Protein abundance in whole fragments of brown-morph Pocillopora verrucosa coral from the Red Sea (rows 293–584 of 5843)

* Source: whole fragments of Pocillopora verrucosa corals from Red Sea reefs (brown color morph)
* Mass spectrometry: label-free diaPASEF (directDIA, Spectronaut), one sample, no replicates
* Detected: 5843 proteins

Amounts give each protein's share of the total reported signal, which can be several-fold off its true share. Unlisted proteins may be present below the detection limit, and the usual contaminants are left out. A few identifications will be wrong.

Tubulin alpha-1A chain (Alpha-tubulin 3) (Tubulin B-alpha-1) (Tubulin alpha-3 chain) (Pver_g5896.t2): 0.052%; Uncharacterized protein (Pver_g2904.t1): 0.052%; Membrane-associated progesterone receptor component 2 (Progesterone membrane-binding protein) (Steroid receptor protein DG6) (Pver_g17122.t1): 0.052%; Protein disulfide isomerase-like 2-2 (OsPDIL2-2) (EC 5.3.4.1) (Protein disulfide isomerase-like 4-2) (OsPDIL4-2) (Pver_g16602.t1): 0.052%; LINE-1 retrotransposable element ORF2 protein (ORF2p) (Pver_g16477.t1): 0.052%; Phosphate carrier protein, mitochondrial (Phosphate transport protein) (PTP) (Solute carrier family 25 member 3) (Pver_g8324.t1): 0.052%; Ras-related protein Rab-5B (Pver_g9361.t1): 0.052%; Uncharacterized protein (Pver_g1106.t1): 0.051%.
Uncharacterized protein (Pver_g23402.t1): 0.051%; Pver_g3052.t1: 0.051%; 60S ribosomal protein L7a (Pver_g7749.t1): 0.051%; Adenylate kinase 4, mitochondrial (AK 4) (EC 2.7.4.10) (EC 2.7.4.6) (Adenylate kinase 3-like) (Adenylate kinase isoenzyme 4) (GTP:AMP phosphotransferase AK4) (Pver_g2553.t2): 0.051%; Pver_g12972.t1: 0.051%; Uncharacterized protein (Pver_g2317.t1): 0.05%; Pver_g7282.t1: 0.05%; Pver_g2368.t1: 0.05%.
RYamide receptor (Neuropeptide Y-like receptor) (NPY-R) (Pver_g2598.t1): 0.05%; GFP-like fluorescent chromoprotein amFP486 (Pver_g17186.t2): 0.05%; Plastin-3 (T-plastin) (Pver_g6487.t1): 0.05%; Uncharacterized protein (Pver_g6459.t1): 0.05%; Uncharacterized protein (Pver_g5813.t1): 0.05%; Nuclear protein localization protein 4 homolog (Protein NPL4) (Pver_g12355.t2): 0.05%; NSFL1 cofactor p47 (p97 cofactor p47) (Pver_g7610.t1): 0.05%; Ubiquitin-conjugating enzyme E2 L3 (EC 2.3.2.23) (E2 ubiquitin-conjugating enzyme L3) (Ubiquitin carrier protein L3) (Ubiquitin-protein ligase L3) (Pver_g6844.t1): 0.05%.
Uncharacterized protein (Pver_g1641.t1): 0.05%; MARVEL domain-containing protein (Pver_g26029.t1): 0.05%; Proteasome subunit alpha type-3 (EC 3.4.25.1) (Macropain subunit C8) (Multicatalytic endopeptidase complex subunit C8) (Proteasome component C8) (Pver_g5392.t1): 0.05%; MAM and LDL-receptor class A domain-containing protein 2 (Skeletal organic matrix MAM and LDL-receptor 2) (SOM MAM and LDL-receptor 2) (Pver_g15577.t1): 0.049%; Cubilin (460 kDa receptor) (Intestinal intrinsic factor receptor) (Intrinsic factor-cobalamin receptor) (Intrinsic factor-vitamin B12 receptor) (Pver_g26423.t1): 0.049%; Collagen alpha-1(XXVII) chain B (Pver_g18247.t1): 0.049%; BRICHOS domain-containing protein (Pver_g24174.t1): 0.049%; Uncharacterized protein (Pver_g11968.t1): 0.049%.
Hemicentin-2 (Pver_g13703.t1): 0.049%; Asparagine--tRNA ligase, cytoplasmic (EC 6.1.1.22) (Asparaginyl-tRNA synthetase) (AsnRS) (Asparaginyl-tRNA synthetase 1) (Pver_g6114.t1): 0.049%; Rhamnose-binding lectin (RBL) (Roe lectin) (SAL) (Pver_g2359.t1): 0.049%; Collagen alpha-6(VI) chain (Pver_g19702.t2): 0.049%; Guanine nucleotide-binding protein subunit alpha-11 (G alpha-11) (G-protein subunit alpha-11) (Guanine nucleotide-binding protein G(y) subunit alpha) (Pver_g10533.t1): 0.049%; Lactadherin (Breast epithelial antigen BA46) (HMFG) (MFGM) (Milk fat globule-EGF factor 8) (MFG-E8) (SED1) (Pver_g3369.t1): 0.048%; Pver_g25929.t1: 0.048%; Prefoldin subunit 5 (Pver_g3978.t1): 0.048%.
60S ribosomal protein L12 (Pver_g7602.t1): 0.048%; Uncharacterized protein (Pver_g23202.t1): 0.048%; Tropomyosin (allergen Hal d 1) (Pver_g4783.t1): 0.048%; Cubilin (460 kDa receptor) (Intestinal intrinsic factor receptor) (Intrinsic factor-cobalamin receptor) (Intrinsic factor-vitamin B12 receptor) (Pver_g18548.t2): 0.048%; Programmed cell death protein 6 (Apoptosis-linked gene 2 protein homolog) (ALG-2) (Pver_g9326.t1): 0.048%; MAGUK p55 subfamily member 2 (Discs large homolog 2) (Protein MPP2) (Pver_g16449.t1): 0.048%; 60S ribosomal protein L30 (Pver_g3820.t1): 0.048%; Equistatin (Pver_g11062.t1): 0.047%.
Probable transaldolase (EC 2.2.1.2) (Pver_g4309.t1): 0.047%; Probable Xaa-Pro aminopeptidase P (AMPP) (Aminopeptidase P) (EC 3.4.11.9) (Aminoacylproline aminopeptidase) (Prolidase) (Pver_g19299.t1): 0.047%; Cysteine-rich motor neuron 1 protein (CRIM-1) (Cysteine-rich repeat-containing protein S52) (Pver_g10417.t1): 0.047%; 60S acidic ribosomal protein P0 (60S ribosomal protein L10E) (Large ribosomal subunit protein uL10) (Pver_g18435.t1): 0.047%; Collagen alpha-6(VI) chain (Pver_g20065.t1): 0.047%; Upstream stimulatory factor 2 (Major late transcription factor 2) (Upstream transcription factor 2) (Pver_g4749.t1): 0.047%; Nucleoredoxin (EC 1.8.1.8) (Pver_g4646.t1): 0.047%; Sorcin (22 kDa protein) (CP-22) (CP22) (V19) (Pver_g6267.t1): 0.047%.
Ras-related protein Rab-2 (Pver_g6694.t2): 0.047%; Glutamine synthetase (GS) (EC 6.3.1.2) (Glutamate--ammonia ligase) (Palmitoyltransferase GLUL) (EC 2.3.1.225) (Pver_g7165.t1): 0.047%; Calcyphosin-like protein (Pver_g7159.t1): 0.046%; Histone H2A (Pver_g5728.t1): 0.046%; Uncharacterized protein (Pver_g10996.t1): 0.046%; Hematopoietic lineage cell-specific protein (Hematopoietic cell-specific LYN substrate 1) (LckBP1) (Pver_g13830.t1): 0.046%; ADP,ATP carrier protein 3, mitochondrial (ADP/ATP translocase 3) (Adenine nucleotide translocator 3) (ANT 3) (Pver_g9025.t1): 0.046%; Nuclease EXOG, mitochondrial (EC 3.1.30.-) (Endonuclease G-like 1) (Endo G-like 1) (Pver_g520.t1): 0.046%.
EGF and laminin G domain-containing protein (Pver_g3992.t1): 0.046%; Major vault protein (MVP) (Pver_g12776.t1): 0.046%; Chymotrypsinogen 2 (EC 3.4.21.1) (Pver_g922.t1): 0.045%; Rhodopsin (Pver_g15708.t2): 0.045%; Dorsal-ventral patterning tolloid-like protein 1 (EC 3.4.24.-) (Mini fin protein) (Pver_g7321.t1): 0.045%; Pver_g3189.t1: 0.045%; Pver_g15322.t1: 0.045%; U6 snRNA-associated Sm-like protein LSm6 (Pver_g5046.t1): 0.045%.
Neurogenic locus notch homolog protein 2 (Notch 2) (hN2) (Pver_g5440.t1): 0.045%; GFP-like fluorescent chromoprotein amFP486 (Pver_g4473.t2): 0.045%; Uncharacterized protein (Pver_g4170.t1): 0.044%; 40S ribosomal protein S23 (Small ribosomal subunit protein uS12) (Pver_g13484.t1): 0.044%; Uncharacterized protein (Pver_novel_model_215_5de57afd): 0.044%; Tubulin beta-4 chain (Pver_g25702.t1): 0.044%; DUF4773 domain-containing protein (Pver_g5135.t1): 0.044%; Uncharacterized protein (Pver_g25905.t3): 0.044%.
Arachidonate 5-lipoxygenase (5-LO) (5-lipoxygenase) (EC 1.13.11.34) (Pver_g4885.t1): 0.044%; Protein transport protein Sec31A (SEC31-like protein 1) (SEC31-related protein A) (Pver_split_gene_g2018-g2018.t1-m86): 0.044%; Polyadenylate-binding protein 1A (PABP-1A) (Poly(A)-binding protein 1A) (Pver_g9503.t1): 0.044%; Alpha-enolase (EC 4.2.1.11) (2-phospho-D-glycerate hydro-lyase) (Phosphopyruvate hydratase) (Pver_g10491.t1): 0.044%; Polyserase-2 (EC 3.4.21.-) (Polyserine protease 2) (Serine protease 36) (Pver_g9431.t2): 0.044%; Carbonyl reductase (Pver_g9867.t1): 0.044%; Pver_g8305.t1: 0.044%; Universal stress protein MJ0577 (USP MJ0577) (Pver_g3801.t1): 0.044%.
Vacuolar protein sorting-associated protein 13D (Pver_g15140.t1): 0.044%; Malignant T-cell-amplified sequence 1 (MCT-1) (Pver_g13963.t2): 0.044%; Histone H2B (Pver_g26267.t1): 0.044%; Protein DD3-3 (Pver_g7990.t1): 0.044%; Peptidyl-prolyl cis-trans isomerase NIMA-interacting 1 (EC 5.2.1.8) (Peptidyl-prolyl cis-trans isomerase Pin1) (PPIase Pin1) (Rotamase Pin1) (Pver_g15389.t1): 0.044%; COMPASS-like H3K4 histone methylase component WDR5B (AtWDR5B) (Pver_g6304.t1): 0.043%; Elongation factor 1-gamma (EF-1-gamma) (eEF-1B gamma) (Pver_g6876.t1): 0.043%; Dipeptidase 1 (EC 3.4.13.19) (Microsomal dipeptidase) (Renal dipeptidase) (Pver_g7112.t1): 0.043%.
Pver_g16688.t1: 0.043%; Dehydrogenase/reductase SDR family member 12 (EC 1.1.-.-) (Short-chain dehydrogenase/reductase family 40C member 1) (Pver_g2858.t1): 0.043%; Poly(U)-specific endoribonuclease homolog (EC 3.1.-.-) (Protein endoU) (Uridylate-specific endoribonuclease homolog) (Pver_g731.t1): 0.043%; Pver_g3951.t1: 0.043%; Uncharacterized protein (Pver_split_gene_g5274-g5274.t1-m212): 0.043%; 60S ribosomal protein L10 (QM protein homolog) (dQM) (Pver_g4613.t1): 0.042%; Uncharacterized protein (Pver_g3790.t1): 0.042%; Peroxidasin-like protein (EC 1.11.1.7) (Cardiac peroxidase) (Vascular peroxidase 2) (polysomal ribonuclease 1) (PRM1) (Pver_g19452.t1): 0.042%.
Uncharacterized protein (Pver_g19202.t2): 0.042%; Pver_g14152.t1: 0.042%; Charged multivesicular body protein 1b (Chromatin-modifying protein 1b) (CHMP1b) (Pver_g2256.t1): 0.042%; Msx2-interacting protein (SMART/HDAC1-associated repressor protein) (SPEN homolog) (Pver_g10490.t1): 0.042%; Pver_g4640.t1: 0.042%; Cell division control protein 42 homolog (EC 3.6.5.2) (G25K GTP-binding protein) (Pver_g26084.t1): 0.042%; Quinone oxidoreductase (EC 1.6.5.5) (NADPH:quinone reductase) (Zeta-crystallin) (Pver_g13544.t1): 0.042%; RNA-binding protein Musashi homolog 1 (Musashi-1) (Pver_g17915.t1): 0.042%.
Cilia- and flagella-associated protein 36 (Coiled-coil domain-containing protein 104) (Pver_g7134.t1): 0.042%; U2 small nuclear ribonucleoprotein B'' (U2 snRNP B'') (Pver_g7603.t1): 0.042%; Pver_g13967.t1: 0.042%; Tolloid-like protein 1 (EC 3.4.24.-) (Pver_g24605.t1): 0.042%; Probable E3 ubiquitin-protein ligase IRF2BPL (EC 2.3.2.27) (Enhanced at puberty protein 1) (Interferon regulatory factor 2-binding protein-like) (Pver_g1333.t2): 0.042%; Uncharacterized protein (Pver_g5555.t1): 0.041%; GAS2-like protein pickled eggs (Pver_g5229.t1): 0.041%; Pver_g602.t1: 0.041%.
Tyrosine-protein kinase CSK (EC 2.7.10.2) (C-Src kinase) (Pver_g5221.t1): 0.041%; 40S ribosomal protein S11 (Pver_g7125.t2): 0.041%; Pver_g12961.t2: 0.041%; Alpha-endosulfine (ARPP-19e) (Pver_g9384.t1): 0.041%; Uncharacterized protein (Pver_g13847.t1): 0.041%; Microtubule-associated protein RP/EB family member 1 (Pver_g789.t1): 0.041%; Hemicentin-1 (Fibulin-6) (FIBL-6) (Pver_g19733.t1): 0.041%; 60S ribosomal protein L22 (Pver_g6425.t1): 0.041%.
Acetyl-CoA acetyltransferase, mitochondrial (EC 2.3.1.9) (Acetoacetyl-CoA thiolase) (Pver_g7030.t1): 0.041%; Pver_g4916.t2: 0.041%; Insoluble matrix shell protein 1 (IMSP1) (Pver_g2807.t1): 0.041%; Chymotrypsinogen 2 (EC 3.4.21.1) (Pver_g11960.t2.1.5de5ca90): 0.041%; Utrophin (Pver_g4717.t1): 0.041%; CUB and peptidase domain-containing protein 1 (Pver_g10202.t1): 0.041%; Uncharacterized protein (Pver_g15861.t1): 0.041%; Probable RNA-directed DNA polymerase from transposon BS (EC 2.7.7.49) (Reverse transcriptase) (Pver_g23123.t2): 0.04%.
Pver_g16789.t1: 0.04%; ATP synthase subunit e, mitochondrial (ATPase subunit e) (ATP synthase membrane subunit e) (Pver_g25891.t1): 0.04%; Collagen alpha-1(XVII) chain (180 kDa bullous pemphigoid antigen 2) (Bullous pemphigoid antigen 2) (Pver_g7080.t2): 0.04%; G-protein-signaling modulator 2 (Mosaic protein LGN) (Pver_g2963.t2): 0.04%; ADP-ribosylation factor-like protein 8B-A (Pver_g8319.t1): 0.04%; DELTA-alicitoxin-Pse2b (DELTA-ALTX-Pse2b) (Toxin PsTX-60B) (PTX60B) (Pver_g11363.t1): 0.04%; Serine racemase (EC 5.1.1.18) (D-serine ammonia-lyase) (D-serine dehydratase) (EC 4.3.1.18) (L-serine ammonia-lyase) (L-serine dehydratase) (EC 4.3.1.17) (Pver_g9062.t1): 0.04%; UPAR/Ly6 domain-containing protein (Pver_g23068.t1): 0.04%.
Tubulin beta-4B chain (Tubulin beta-2 chain) (Tubulin beta-2C chain) (Pver_g7641.t1): 0.04%; V-type proton ATPase subunit B (V-ATPase subunit B) (V-ATPase 55 kDa subunit) (Vacuolar proton pump subunit B) (Pver_g9247.t1): 0.04%; ZP domain-containing protein (Pver_g14142.t1): 0.039%; Peptidyl-glycine alpha-amidating monooxygenase (PAM) (Pver_g4762.t1): 0.039%; Apolipoprotein D (Apo-D) (ApoD) (Pver_g10786.t2): 0.039%; Dystrobrevin beta (DTN-B) (mDTN-B) (Beta-dystrobrevin) (Pver_g16170.t1): 0.039%; Myoferlin (Fer-1-like protein 3) (Pver_g9811.t1): 0.039%; Protein mono-ADP-ribosyltransferase PARP15 (EC 2.4.2.-) (ADP-ribosyltransferase diphtheria toxin-like 7) (ARTD7) (B-aggressive lymphoma protein 3) (Poly (Pver_g3802.t1): 0.039%.
Translocon-associated protein subunit beta (TRAP-beta) (Signal sequence receptor subunit beta) (SSR-beta) (Pver_g6915.t1): 0.039%; Nucleoside diphosphate kinase B (NDK B) (NDP kinase B) (EC 2.7.4.6) (Histidine protein kinase NDKB) (EC 2.7.13.3) (Pver_g13954.t1): 0.039%; Heterogeneous nuclear ribonucleoprotein A1-like 2 (hnRNP A1-like 2) (hnRNP core protein A1-like 2) (Pver_g3403.t1): 0.039%; Urease (EC 3.5.1.5) (Urea amidohydrolase) (Pver_g11002.t1): 0.039%; Actin-3 (Pver_g25635.t1): 0.039%; F-actin-capping protein subunit beta (CapZ beta) (Pver_g10842.t1): 0.039%; GFP-like fluorescent chromoprotein amFP486 (Pver_g8609.t1): 0.039%; Pver_g7486.t1: 0.039%.
60S ribosomal protein L27 (Pver_g12138.t1): 0.039%; Talin-2 (Pver_g10355.t1): 0.038%; Guanylate-binding protein 7 (GTP-binding protein 7) (GBP-7) (Guanine nucleotide-binding protein 7) (Guanylate-binding protein 4-like) (Pver_g3513.t1): 0.038%; Collagen alpha-1(III) chain (Pver_g23146.t1): 0.038%; Actin-related protein 2/3 complex subunit 1A (SOP2-like protein) (Pver_g16178.t1): 0.038%; Ferritin-1 heavy chain (EC 1.16.3.1) (Pver_g13093.t2): 0.038%; Integumentary mucin C.1 (FIM-C.1) (Pver_g12581.t1): 0.038%; Myosin-2 essential light chain (Myosin II essential light chain) (Non-muscle myosin essential light chain) (Pver_g6661.t1): 0.038%.
Predicted protein (Pver_g15682.t1): 0.038%; Cytoplasmic protein NCK1 (NCK adaptor protein 1) (Nck-1) (SH2/SH3 adaptor protein NCK-alpha) (Pver_g12375.t1): 0.038%; ADP-ribosylation factor 1 (Pver_g11447.t1): 0.038%; Cytochrome c oxidase subunit 6B1 (Cytochrome c oxidase subunit VIb isoform 1) (COX VIb-1) (Pver_g23353.t1): 0.037%; 60S ribosomal protein L6 (Pver_g4653.t2): 0.037%; Transmembrane and coiled-coil domain protein 3 (Pver_g7181.t2): 0.037%; V-SNARE coiled-coil homology domain-containing protein (Pver_g1105.t1.1.5de5c968): 0.037%; Fibrocystin-L (Polycystic kidney and hepatic disease 1-like protein 1) (PKHD1-like protein 1) (Pver_g16581.t1): 0.037%.
Latent-transforming growth factor beta-binding protein 1 (LTBP-1) (Transforming growth factor beta-1-binding protein 1) (TGF-beta1-BP-1) (Pver_g18579.t1): 0.037%; Ras-related protein Rab-4B (Pver_g25646.t1): 0.037%; Long-chain-fatty-acid--CoA ligase ACSBG2 (EC 6.2.1.3) (Acyl-CoA synthetase bubblegum family member 2) (Arachidonate--CoA ligase ACSBG2) (EC 6.2.1.15) (Pver_g7910.t1): 0.037%; Beta-2-syntrophin (59 kDa dystrophin-associated protein A1 basic component 2) (Syntrophin-3) (SNT3) (Syntrophin-like) (SNTL) (Pver_g15377.t1): 0.037%; Protein DD3-3 (Pver_g7988.t1): 0.037%; 60S ribosomal protein L38 (Pver_g10523.t1): 0.037%; RNA-binding protein Nova-2 (Astrocytic NOVA1-like RNA-binding protein) (Neuro-oncological ventral antigen 2) (Pver_g3176.t1): 0.037%; CARD domain-containing protein (Pver_g4593.t2): 0.037%.
Deleted in malignant brain tumors 1 protein (Apactin) (CRP-ductin) (Glycoprotein 300) (gp300) (Hensin) (Mucin-like glycoprotein) (Muclin) (Vomeroglandin) (p80) (Pver_g14220.t2): 0.037%; Sorting nexin-6 (Pver_g7127.t1): 0.037%; Collagen alpha-2(IV) chain (Pver_g6585.t2): 0.037%; 60S ribosomal protein L11 (Pver_g14002.t1): 0.036%; NADH dehydrogenase [ubiquinone] 1 alpha subcomplex subunit 7 (Complex I-B14.5a) (CI-B14.5a) (NADH-ubiquinone oxidoreductase subunit B14.5a) (Pver_g14562.t1): 0.036%; Serine/arginine-rich splicing factor 4 (Pre-mRNA-splicing factor SRP75) (SRP001LB) (Splicing factor, arginine/serine-rich 4) (Pver_g16502.t1): 0.036%; 60S ribosomal protein L17 (Pver_g11624.t1): 0.036%; Chymotrypsin-like elastase family member 3B (EC 3.4.21.70) (Elastase IIIB) (Elastase-3B) (Protease E) (Pver_g4498.t1): 0.036%.
14-3-3 protein zeta (Pver_g425.t1): 0.036%; 40S ribosomal protein S9 (Pver_g19540.t1.1.5de5cb36): 0.036%; 60S ribosomal protein L27a (Pver_g14917.t1): 0.036%; Muscleblind-like protein 2a (Tmbnl2a) (Pver_g2247.t1): 0.036%; uncharacterized protein LOC106152131 (Pver_g15529.t1): 0.036%; Myosin-2 essential light chain (Pver_g25591.t1): 0.036%; ELAV-like protein 3 (Protein ElrC) (Pver_g7157.t1): 0.036%; Lipoxygenase homology domain-containing protein 1 (Pver_g2098.t1): 0.036%.
Pver_g8169.t1: 0.036%; Peptide-N(4)-(N-acetyl-beta-glucosaminyl)asparagine amidase (EC 3.5.1.52) (Peptide:N-glycanase) (PNGase) (Pver_g13377.t1): 0.036%; 40S ribosomal protein S21 (Pver_g794.t1): 0.036%; Pver_g16026.t2: 0.036%; Centrosome-associated protein 350 (Cep350) (Centrosome-associated protein of 350 kDa) (Pver_g14800.t1): 0.035%; ADP-ribosylation factor 4 (Pver_g10052.t1): 0.035%; Hydroxyacylglutathione hydrolase, mitochondrial (EC 3.1.2.6) (Glyoxalase II) (Glx II) (Pver_g134.t1): 0.035%; Endonuclease domain-containing 1 protein (EC 3.1.30.-) (Pver_g11332.t1): 0.035%.
Protein FAM136A (Pver_g22756.t1): 0.035%; Peptidyl-prolyl cis-trans isomerase B (PPIase B) (EC 5.2.1.8) (Cyclophilin B) (Rotamase B) (S-cyclophilin) (SCYLP) (Pver_g9381.t1): 0.035%; 60S ribosomal protein L18a (Large ribosomal subunit protein eL20) (Pver_g8988.t1): 0.035%; 116 kDa U5 small nuclear ribonucleoprotein component (Elongation factor Tu GTP-binding domain protein 2) (U5 snRNP-specific protein, 116 kDa) (U5-116 kDa) (Pver_g10410.t1): 0.035%; ATP-citrate synthase (EC 2.3.3.8) (ATP-citrate (pro-S-)-lyase) (Citrate cleavage enzyme) (Pver_g3867.t1): 0.035%; Collagen alpha-1(XII) chain (Pver_g11273.t1): 0.035%; Methyl-CpG-binding domain protein 6 (Methyl-CpG-binding protein MBD6) (Pver_g3973.t2): 0.035%; Probable glutathione S-transferase 5 (EC 2.5.1.18) (GST class-sigma) (Pver_g17036.t1): 0.035%.
Myotrophin (Granule cell differentiation protein) (Protein V-1) (Pver_g6634.t1): 0.035%; Pantetheinase (EC 3.5.1.92) (Pantetheine hydrolase) (Vascular non-inflammatory molecule 1) (Vanin-1) (Pver_novel_model_665_5de57afd): 0.034%; Stromal membrane-associated protein 2 (Stromal membrane-associated protein 1-like) (Pver_g176.t1): 0.034%; Cholinesterase (EC 3.1.1.8) (Acylcholine acylhydrolase) (Butyrylcholine esterase) (Choline esterase II) (Pseudocholinesterase) (Pver_g14209.t2): 0.034%; Glyoxalase 3 (EC 4.2.1.130) (Glutathione-independent glyoxalase) (Pver_g14355.t1.1.5de5cac8): 0.034%; Pver_g10778.t1: 0.034%; Calpain-9 (EC 3.4.22.-) (Digestive tract-specific calpain) (New calpain 4) (nCL-4) (Pver_g8345.t1): 0.034%; Pver_g15035.t2: 0.034%.
BRICHOS domain-containing protein (Pver_g20364.t1): 0.034%; Penicillin acylase (EC 3.5.1.11) (Penicillin V amidase) (PVA) (Pver_g13766.t1): 0.034%; Monoglyceride lipase (MGL) (EC 3.1.1.23) (HU-K5) (Lysophospholipase homolog) (Lysophospholipase-like) (Monoacylglycerol lipase) (MAGL) (Pver_g26496.t1): 0.034%; Calmodulin (CaM) (Pver_g12487.t1): 0.034%; Fibrillin-1 (Pver_g11981.t1): 0.034%; Uncharacterized protein (Pver_g16356.t1): 0.034%; 60S ribosomal protein L19 (Pver_g2125.t2): 0.034%; Collagen alpha-2(IV) chain (Pver_g4732.t2): 0.034%.
Adenylate kinase 2, mitochondrial (AK 2) (EC 2.7.4.3) (ATP-AMP transphosphorylase 2) (ATP:AMP phosphotransferase) (Adenylate monophosphate kinase) (Pver_g18648.t1): 0.033%; Partitioning defective 6 homolog beta (PAR-6 beta) (PAR-6B) (Pver_g12321.t1): 0.033%; Uromodulin (Tamm-Horsfall urinary glycoprotein) (THP) (Pver_g3.t1): 0.033%; Rho GDP-dissociation inhibitor 1 (Rho GDI 1) (Rho-GDI alpha) (Pver_g16362.t1): 0.033%; Pver_g9912.t1: 0.033%; Retinol dehydrogenase 13 (EC 1.1.1.300) (Short chain dehydrogenase/reductase family 7C member 3) (Pver_g5028.t1): 0.033%; Asparagine synthetase [glutamine-hydrolyzing] (EC 6.3.5.4) (Glutamine-dependent asparagine synthetase) (Pver_g9884.t1): 0.033%; Leucine--tRNA ligase, cytoplasmic (EC 6.1.1.4) (Leucyl-tRNA synthetase) (LeuRS) (Pver_g13966.t2): 0.033%.
Chymotrypsin-C (EC 3.4.21.2) (bPTLP) (Pver_g4496.t1): 0.033%; Inorganic pyrophosphatase (EC 3.6.1.1) (Nucleosome-remodeling factor 38 kDa subunit) (Pyrophosphate phospho-hydrolase) (PPase) (Pver_g16901.t2): 0.033%; NodB homology domain-containing protein (Pver_g7365.t1): 0.033%; Quinone oxidoreductase PIG3 (EC 1.-.-.-) (Tumor protein p53-inducible protein 3) (p53-induced gene 3 protein) (Pver_g13588.t1): 0.033%; Follistatin-related protein 5 (Follistatin-like protein 5) (Pver_g10580.t1): 0.033%; cGMP-dependent protein kinase 1 (cGK 1) (cGK1) (EC 2.7.11.12) (cGMP-dependent protein kinase I) (cGKI) (Pver_g2612.t1): 0.033%; Quinone oxidoreductase (EC 1.6.5.5) (NADPH:quinone reductase) (Zeta-crystallin homolog protein) (Pver_g18319.t1): 0.032%; Phospholipase B-like 1 (EC 3.1.1.-) (LAMA-like protein 1) (Lamina ancestor homolog 1) (Phospholipase B domain-containing protein 1) (Pver_g8725.t1): 0.032%.
Mitochondrial import inner membrane translocase subunit Tim10 (Pver_g10591.t1): 0.032%; Trifunctional enzyme subunit beta, mitochondrial (TP-beta) (Pver_g7488.t1): 0.032%; L-rhamnose-binding lectin ELEL-1 (Pver_g11043.t1): 0.032%; Coatomer subunit delta (Archain) (Delta-coat protein) (Delta-COP) (Pver_g8151.t1): 0.032%; Solute carrier family 22 member 15-like (Pver_novel_model_243_5de57afd): 0.032%; Cytochrome b-c1 complex subunit 2, mitochondrial (Complex III subunit 2) (Core protein II) (Ubiquinol-cytochrome-c reductase complex core protein 2) (Pver_g13853.t2): 0.032%; Pver_g5500.t1: 0.032%; CD2-associated protein (Adapter protein CMS) (Cas ligand with multiple SH3 domains) (Pver_g3479.t1): 0.032%.
Pulmonary surfactant-associated protein D (PSP-D) (SP-D) (Lung surfactant protein D) (Pver_g7083.t1): 0.032%; Alanine--tRNA ligase, cytoplasmic (EC 6.1.1.7) (Alanyl-tRNA synthetase) (AlaRS) (Pver_g1587.t1): 0.032%; Pver_g13710.t1: 0.032%; Prohibitin-2 (Pver_g5105.t2): 0.032%; Protein NLRC5 (Pver_g25740.t1): 0.032%; Uncharacterized protein (Pver_g21216.t1): 0.032%; Far upstream element-binding protein 1 (FBP) (FUSE-binding protein 1) (DNA helicase V) (hDH V) (Pver_g23280.t1.1.5de5cb57): 0.032%; GTPase HRas (Transforming protein p21/H-Ras) (Pver_g7556.t1): 0.032%.
Frizzled-8 (Fz-8) (Xfz8) (Pver_g7459.t1): 0.032%; Pver_g2429.t1: 0.032%; Sideroflexin-2 (Pver_g5611.t1): 0.032%; Dipeptidyl aminopeptidase BIII (DAP BIII) (EC 3.4.14.-) (Pver_g8964.t1): 0.031%; Spectrin beta chain, non-erythrocytic 1 (Beta-II spectrin) (Embryonic liver fodrin) (Fodrin beta chain) (Pver_g23223.t1): 0.031%; Nucleolin (Protein C23) (Pver_g10284.t1): 0.031%; Beta-sarcoglycan (Beta-SG) (43 kDa dystrophin-associated glycoprotein) (43DAG) (Pver_g9030.t1): 0.031%; Heat shock 70 kDa protein cognate 4 (Hsc 70-4) (Pver_g12186.t2): 0.031%.
Elongation factor Tu (EF-Tu) (Pver_g5694.t1): 0.031%; Eukaryotic translation initiation factor 4 gamma 3 (eIF-4-gamma 3) (eIF-4G 3) (eIF4G 3) (eIF-4-gamma II) (eIF4GII) (Pver_g10694.t2): 0.031%; Sorbin and SH3 domain-containing protein 2 (Arg-binding protein 2) (ArgBP2) (Arg/Abl-interacting protein 2) (Neural ArgBP2) (nArgBP2) (Sorbin) (Pver_g8270.t1): 0.031%; Cathepsin B (EC 3.4.22.1) (Cathepsin B1) (Pver_g25987.t1): 0.031%; Dynein heavy chain 10, axonemal (Axonemal beta dynein heavy chain 10) (Ciliary dynein heavy chain 10) (Pver_g220.t2): 0.031%; Partitioning defective 3 homolog (PAR-3) (PARD-3) (Atypical PKC isotype-specific-interacting protein) (ASIP) (CTCL tumor antigen se2-5) (PAR3-alpha) (Pver_g13283.t1): 0.031%; Dihydropyrimidinase (DHP) (DHPase) (EC 3.5.2.2) (Dihydropyrimidine amidohydrolase) (Hydantoinase) (Pver_g18336.t1): 0.031%; AbfB domain-containing protein (Pver_g10866.t2): 0.031%.
Citrate synthase, mitochondrial (EC 2.3.3.1) (Citrate (Si)-synthase) (Pver_g25927.t1): 0.031%; Pver_g10730.t1: 0.031%; Lamin-A (Pver_g4803.t1): 0.03%; Glutamate dehydrogenase (GDH) (EC 1.4.1.3) (NAD(P)H-utilizing glutamate dehydrogenase) (Pver_g3047.t1): 0.03%; WD repeat-containing protein 1 (Actin-interacting protein 1) (AIP1) (Pver_g2165.t1): 0.03%; Uncharacterized protein (Pver_novel_model_624_5de57afd): 0.03%; Phenylalanine--tRNA ligase alpha subunit (EC 6.1.1.20) (Phenylalanyl-tRNA synthetase alpha subunit) (PheRS) (Pver_g1047.t1): 0.03%; Uncharacterized protein (Pver_g6934.t3): 0.03%.
Hemoglobin and hemoglobin-haptoglobin-binding protein B (Pver_g9499.t1): 0.03%; Valine--tRNA ligase (EC 6.1.1.9) (Protein G7a) (Valyl-tRNA synthetase) (ValRS) (Pver_g2452.t1): 0.03%; Uncharacterized protein (Pver_g6881.t1): 0.03%; Pver_g16591.t1: 0.03%.